# TCDM_05642 (Uncharacterized protein), Trypanosoma cruzi

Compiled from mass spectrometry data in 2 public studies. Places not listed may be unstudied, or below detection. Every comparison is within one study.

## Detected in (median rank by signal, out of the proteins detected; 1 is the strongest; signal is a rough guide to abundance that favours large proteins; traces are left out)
cultured cells | no. 1300 of 3400 (2 studies, 1300 to 1400)

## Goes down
metacyclic trypomastigotes vs epimastigotes [Trypanosoma cruzi Sylvio X10 metacyclic trypomastigotes purified from culture vs Trypanosoma cruzi Sylvio X10 epimastigotes from axenic culture]: 3.3-fold (n=4)
amastigotes vs epimastigotes [Trypanosoma cruzi Sylvio X10 amastigotes purified from infected H9-C2 cardiomyocyte cultures vs Trypanosoma cruzi Sylvio X10 epimastigotes from axenic culture]: 4.2-fold (n=4)
cell-derived trypomastigotes vs epimastigotes [Trypanosoma cruzi Sylvio X10 cell culture-derived trypomastigotes from infected H9-C2 cardiomyocyte cultures vs Trypanosoma cruzi Sylvio X10 epimastigotes from axenic culture]: 1.4-fold (n=4)